**RNASET2 Ribonuclease T2 in Homo sapiens (entries 1 to 222 of 668)**

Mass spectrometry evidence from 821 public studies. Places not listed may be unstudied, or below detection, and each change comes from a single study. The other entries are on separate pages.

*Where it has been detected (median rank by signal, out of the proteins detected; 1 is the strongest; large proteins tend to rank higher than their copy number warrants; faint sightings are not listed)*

- jejunum; rank 16 of 160 (1 study)
- seminal plasma; rank 33 of 140 (1 study)
- semen; rank 140 of 1300 (2 studies, 28 to 250)
- uterine fluid; rank 250 of 2400 (1 study)
- tear fluid; rank 280 of 2100 (8 studies, middle half 230 to 460)
- CD4+CCR6+ T cells; rank 460 of 5000 (1 study)
- sweat; rank 200 of 920 (2 studies, 190 to 200)
- adipose tissue mast cells; rank 400 of 3000 (1 study)
- peripheral blood leukocytes; rank 470 of 4100 (1 study)
- skin mast cells; rank 400 of 2900 (1 study)
- leukemic stem/progenitor cells; rank 660 of 7800 (1 study)
- 3D intestinal model; rank 250 of 1100 (1 study)
- CD34+ hematopoietic stem/progenitor cells; rank 650 of 7000 (1 study)
- vitreous humor; rank 220 of 600 (4 studies, 150 to 360)
- cerebrospinal fluid; rank 250 of 750 (29 studies, middle half 190 to 280)
- gingival crevicular fluid; rank 280 of 880 (1 study)
- tear fluid and conjunctival cells; rank 310 of 1100 (1 study)
- monocyte-derived macrophages; rank 700 of 5000 (8 studies, middle half 560 to 1200)
- peripheral blood AML blasts; rank 760 of 5500 (1 study)
- proximal tubular epithelial cells; rank 820 of 6400 (1 study)
- aqueous humor; rank 280 of 740 (6 studies, 190 to 410)
- peripheral blood leukemia cells; rank 800 of 5600 (3 studies, 620 to 800)
- saliva; rank 300 of 770 (11 studies, middle half 220 to 340)
- OCI cells; rank 570 of 2900 (1 study)
- seminal vesicle; rank 460 of 1800 (1 study)
- mobilized peripheral blood CD34+ cells; rank 980 of 8300 (1 study)
- low-grade serous ovarian carcinoma cell lines; rank 800 of 5500 (1 study)
- sputum; rank 400 of 1400 (4 studies, 300 to 560)
- THP-1 cells; rank 740 of 4600 (18 studies, middle half 630 to 1000)
- microglia; rank 930 of 7200 (1 study)
- EOL-1 cells; rank 850 of 5900 (1 study)
- tumor-associated macrophages; rank 760 of 4700 (2 studies, 380 to 1100)
- THP-1 cells (Homo sapiens with Semliki Forest virus); rank 810 of 4900 (1 study)
- SK-BR-3 cells; rank 870 of 5700 (2 studies, 700 to 1100)
- AML cells; rank 890 of 5800 (4 studies, 310 to 1600)
- blood neutrophils; rank 690 of 3500 (10 studies, middle half 630 to 800)
- NP/inner annulus fibrosus; rank 380 of 990 (1 study)
- acute myeloid leukemia cells; rank 780 of 4300 (1 study)
- conventional CD4+ T cells; rank 660 of 3000 (1 study)
- MV4-11 cells; rank 970 of 6300 (6 studies, 470 to 2100)
- THP-1 macrophages; rank 690 of 3200 (11 studies, middle half 450 to 1100)
- memory T cells; rank 910 of 5500 (1 study)
- TEX cells; rank 1000 of 6800 (1 study)
- 3D intestinal model (Homo sapiens with Entamoeba histolytica); rank 430 of 1200 (1 study)
- vertebra; rank 940 of 5700 (1 study)
- pelvis; rank 950 of 5400 (1 study)
- thyroid; rank 580 of 2000 (2 studies, 460 to 700)
- IGROV1 cells; rank 950 of 5200 (1 study)
- HL-60 cells; rank 890 of 4600 (6 studies, 560 to 1800)
- VL-17A cells; rank 1000 of 6100 (1 study)
- THP-1 macrophages (Homo sapiens with Vaccinia virus); rank 1100 of 7200 (1 study)
- urine; rank 450 of 1100 (11 studies, middle half 330 to 540)
- ovarian carcinoma; rank 900 of 4400 (1 study)
- nucleus pulposus; rank 400 of 830 (1 study)
- NB4 cells; rank 970 of 4900 (2 studies, 620 to 1300)
- CD3+ T cells; rank 770 of 3100 (1 study)
- iris; rank 750 of 2800 (1 study)
- iPSC-derived macrophages; rank 960 of 4500 (4 studies, 560 to 1600)
- PeTa cells; rank 870 of 3700 (1 study)
- OE33 cells; rank 890 of 3700 (1 study)
- prostate tumor orthograft (Homo sapiens with Mus musculus); rank 770 of 2700 (1 study)
- ovarian tumor; rank 1300 of 7300 (3 studies, 750 to 2100)
- SK-N-BE(2) cells; rank 1300 of 7600 (1 study)
- OVSAHO cells; rank 1100 of 5000 (1 study)
- bone marrow leukemic blasts; rank 720 of 2200 (1 study)
- naive T cells; rank 1100 of 5400 (1 study)
- ocular surface; rank 620 of 1600 (1 study)
- prostate; rank 780 of 2500 (3 studies, 660 to 1600)
- iPSC-derived midbrain progenitor cells; rank 1300 of 6700 (1 study)
- OCI-AML3 cells; rank 1000 of 4300 (3 studies, 760 to 1200)
- AML blasts; rank 1200 of 5800 (2 studies, 770 to 1600)
- prostate cancer organoids; rank 1300 of 7100 (1 study)
- colorectal cancer organoids; rank 1300 of 6200 (3 studies, 500 to 1300)
- macrophages; rank 1000 of 3900 (1 study)
- AsPC-1 cells; rank 1000 of 4000 (3 studies, 780 to 2200)
- CD4+ T cells; rank 1200 of 5200 (4 studies, 1000 to 4900)
- colon mucosa; rank 1000 of 3700 (4 studies, 860 to 1400)
- CD34+ bone marrow cells; rank 1100 of 4100 (1 study)
- neutrophils; rank 910 of 3100 (4 studies, 520 to 1500)
- OCI-AML5 cells; rank 1300 of 5900 (1 study)
- low-density neutrophils; rank 940 of 3200 (1 study)
- dermal interstitial fluid; rank 600 of 1300 (1 study)
- mammary xenograft tumor (Homo sapiens with Mus musculus); rank 1500 of 8100 (1 study)
- feces; rank 410 of 610 (1 study)
- THP-1 cells (Homo sapiens with Mycobacterium marinum); rank 940 of 3100 (1 study)
- 786-O cells; rank 690 of 1600 (3 studies, 310 to 960)
- SU.86.86 cells; rank 1500 of 7900 (1 study)
- circulating osteoprogenitor cells; rank 910 of 2900 (1 study)
- bone marrow; rank 1100 of 3800 (2 studies, 840 to 1300)
- intestine; rank 800 of 2200 (1 study)
- JJN-3 cells; rank 1600 of 8400 (1 study)
- iPSC-derived retinal pigment epithelium; rank 1500 of 7600 (1 study)
- LNCaP cells; rank 1400 of 6100 (6 studies, 1100 to 2300)
- PLB-985 cells; rank 1300 of 5900 (1 study)
- adrenal medulla; rank 860 of 2400 (1 study)
- colon goblet cells; rank 1400 of 6800 (1 study)
- amniotic fluid; rank 750 of 1700 (2 studies, 580 to 910)
- iPSC-derived microglia; rank 1300 of 4800 (4 studies, 230 to 2200)
- renal proximal tubular epithelial cells; rank 1600 of 7500 (1 study)
- KG-1 cells; rank 1400 of 6000 (1 study)
- hepatic progenitor cells; rank 1100 of 3400 (1 study)
- OCI-AML2 cells; rank 1300 of 5200 (2 studies, 1100 to 1600)
- renal proximal tubular epithelial cells (Homo sapiens with BK polyomavirus); rank 1600 of 7500 (1 study)
- regulatory T cells; rank 1000 of 3100 (1 study)
- thyroid gland; rank 1200 of 4000 (3 studies, 650 to 1900)
- hepatocyte-like cells; rank 1100 of 3300 (1 study)
- induced hepatocytes; rank 1400 of 5900 (1 study)
- RCC4 cells; rank 1500 of 6300 (1 study)
- monocytes (Homo sapiens with Zika virus); rank 1000 of 2800 (1 study)
- A-498 cells; rank 1400 of 5300 (2 studies, 1000 to 1700)
- U1 cells (Homo sapiens with Human immunodeficiency virus 1); rank 1500 of 6400 (1 study)
- SK-OV-3 cells; rank 1300 of 4400 (4 studies, 540 to 2700)
- colorectal tumor; rank 1200 of 4000 (5 studies, 1100 to 2500)
- MOLM-13 cells; rank 1400 of 4800 (4 studies, 370 to 2300)
- germinal vesicle oocytes; rank 1500 of 6000 (1 study)
- proximal colon; rank 770 of 1600 (1 study)
- C3A cells; rank 1200 of 3400 (1 study)
- U937 cells; rank 1500 of 5400 (6 studies, 960 to 2100)
- thymus; rank 1100 of 3100 (1 study)
- NUGC-4 cells; rank 980 of 2300 (1 study)
- MCF7 and T47D cells; rank 1700 of 7400 (1 study)
- rectal cancer; rank 1300 of 4000 (1 study)
- CaOV3 cells; rank 1400 of 5000 (1 study)
- HCC827 cells; rank 630 of 960 (1 study)
- SKOV3-IP1 cells; rank 1600 of 6300 (1 study)
- kidney tubulointerstitium; rank 1700 of 6800 (1 study)
- ascending colon; rank 1000 of 2300 (1 study)
- HT-29 cells; rank 1900 of 8300 (4 studies, 1100 to 4000)
- KURAMOCHI cells; rank 1500 of 5100 (1 study)
- RPMI-8226 cells; rank 1400 of 4500 (2 studies, 340 to 2500)
- HepAD38 cells; rank 1400 of 4400 (1 study)
- pelvis bone marrow; rank 1600 of 5500 (1 study)
- Kasumi-1 cells; rank 1400 of 4500 (3 studies, 1300 to 1600)
- Mono-Mac-6 cells; rank 1700 of 6000 (1 study)
- vertebra bone marrow; rank 1600 of 5400 (1 study)
- pancreatic cancer cell lines; rank 1300 of 3500 (1 study)
- SIG-M5 cells; rank 1700 of 5800 (1 study)
- bronchoalveolar lavage fluid; rank 1300 of 3300 (2 studies, 160 to 2400)
- MM6 cells; rank 1700 of 5900 (1 study)
- WaGa cells (Homo sapiens with Merkel cell polyomavirus); rank 1400 of 4200 (1 study)
- monocyte-derived dendritic cells; rank 1000 of 2100 (1 study)
- pancreatic tumor; rank 1600 of 5100 (4 studies, 1400 to 1700)
- PL-21 cells; rank 1700 of 5700 (1 study)
- carotid atherosclerotic plaque; rank 1500 of 4400 (1 study)
- nasal secretions; rank 840 of 1400 (1 study)
- lymph node perfusate; rank 870 of 1500 (1 study)
- peripheral blood mononuclear cells; rank 1800 of 6100 (4 studies, 1300 to 2400)
- ME-1 cells; rank 1800 of 5800 (1 study)
- synovial membrane; rank 1900 of 7000 (1 study)
- HPAF-II cells; rank 1100 of 2300 (2 studies, 920 to 1400)
- SW48 cells; rank 1400 of 3400 (1 study)
- NIH:OVCAR-3 cells; rank 1700 of 4900 (1 study)
- MFM223 and MDA-MB-231 cells; rank 2000 of 6900 (1 study)
- colon; rank 1600 of 4300 (6 studies, 1100 to 2300)
- pancreatic ductal adenocarcinoma xenograft (Homo sapiens with Mus musculus); rank 1300 of 2800 (1 study)
- endometrium; rank 1500 of 4000 (1 study)
- OE19 cells; rank 1400 of 3200 (1 study)
- jejunal enteroids; rank 2000 of 6700 (1 study)
- HepG2 cells; rank 2000 of 6400 (18 studies, middle half 1300 to 2700)
- skull; rank 1600 of 4200 (2 studies, 1400 to 1800)
- gastric cancer cell lines; rank 2100 of 7500 (1 study)
- distal colon; rank 980 of 1600 (1 study)
- MUTZ-3 cells; rank 1600 of 4200 (1 study)
- melanoma; rank 2000 of 6100 (2 studies, 1400 to 2600)
- surgical drain fluid; rank 1100 of 1700 (1 study)
- ML-2 cells; rank 2000 of 5800 (1 study)
- testis; rank 2000 of 5700 (1 study)
- carotid artery; rank 1200 of 2200 (1 study)
- enteroids; rank 2100 of 6300 (1 study)
- organotypic epidermis; rank 2100 of 6700 (1 study)
- colorectal adenoma; rank 1900 of 5200 (2 studies, 1200 to 2500)
- pancreas; rank 2100 of 6200 (3 studies, 2100 to 3000)
- T2 cells; rank 1800 of 4700 (1 study)
- anus; rank 1300 of 2600 (1 study)
- esophagus; rank 2000 of 5900 (2 studies, 1900 to 2200)
- KG-1a cells; rank 2100 of 6000 (1 study)
- activated CD4+ T cells; rank 1600 of 3400 (1 study)
- bone marrow plasma cells; rank 1900 of 4900 (2 studies, 1000 to 2700)
- prefrontal cortex; rank 1100 of 1600 (1 study)
- liver metastasis; rank 2300 of 7000 (1 study)
- Huh7 xenograft tumor (Homo sapiens with Mus musculus); rank 1800 of 4400 (1 study)
- CFPAC-1 cells; rank 1300 of 2300 (1 study)
- SD-1 cells; rank 2100 of 5700 (1 study)
- induced regulatory T cells; rank 1600 of 3500 (1 study)
- skin-derived mast cells; rank 1800 of 4100 (1 study)
- retinal pigment epithelium; rank 2300 of 7100 (1 study)
- air-liquid interface bronchial epithelial cultures (Homo sapiens with Rhinovirus C); rank 1200 of 1900 (1 study)
- chronic lymphocytic leukemia cells; rank 1800 of 4000 (2 studies, 1600 to 1900)
- JHOC-5 cells; rank 2000 of 5100 (1 study)
- SNU-C5 cells (Homo sapiens with Escherichia coli); rank 2700 of 9100 (1 study)
- monocytes; rank 1500 of 3000 (3 studies, 970 to 1800)
- HEK293T cells (Homo sapiens with Severe acute respiratory syndrome coronavirus 2); rank 2000 of 5200 (1 study)
- OCI-Ly1 cells; rank 2500 of 7900 (1 study)
- high-grade glioma; rank 1900 of 4600 (1 study)
- substantia nigra; rank 2000 of 5200 (1 study)
- CD8+ T cells; rank 1400 of 2600 (1 study)
- kidney organoids; rank 1700 of 3800 (2 studies, 1400 to 2100)
- podocytes; rank 1400 of 2400 (1 study)
- kidney cortex; rank 1900 of 4600 (2 studies, 1200 to 2700)
- umbilical cord blood; rank 1300 of 2200 (1 study)
- 22Rv1 cells; rank 2300 of 6700 (3 studies, 2200 to 2500)
- pancreatic duct-like organoids; rank 2000 of 5200 (2 studies, 1900 to 2200)
- sperm; rank 2000 of 5000 (5 studies, 570 to 3700)
- SNU-C5 cells; rank 2500 of 8000 (1 study)
- choroid plexus organoids; rank 2300 of 6300 (1 study)
- SK-MEL-2 cells; rank 2300 of 6600 (1 study)
- UMRC-2 cells; rank 1400 of 2400 (1 study)
- skin; rank 1600 of 3100 (8 studies, middle half 1000 to 1900)
- tumor; rank 2300 of 6200 (1 study)
- LNCaP AI cells; rank 2400 of 6700 (1 study)
- mesangial cells; rank 2400 of 6800 (1 study)
- stratum corneum; rank 1700 of 3500 (1 study)
- MEG-01 cells; rank 2500 of 7300 (2 studies, 1700 to 3200)
- metastatic pancreatic ductal adenocarcinoma tumor; rank 2400 of 7000 (1 study)
- breast tumor; rank 2000 of 4700 (4 studies, 960 to 2500)
- intestinal organoid monolayers (Homo sapiens with microbial community); rank 2300 of 6300 (1 study)
- LP-1 cells; rank 2700 of 8100 (1 study)
- K562 cells; rank 2400 of 6500 (18 studies, middle half 1800 to 2700)
- KBM-7 cells; rank 2600 of 7500 (1 study)
- MKN45 cells; rank 1500 of 2400 (1 study)
- RS4;11 cells; rank 2300 of 5800 (1 study)
- sonicate fluid; rank 1600 of 2700 (1 study)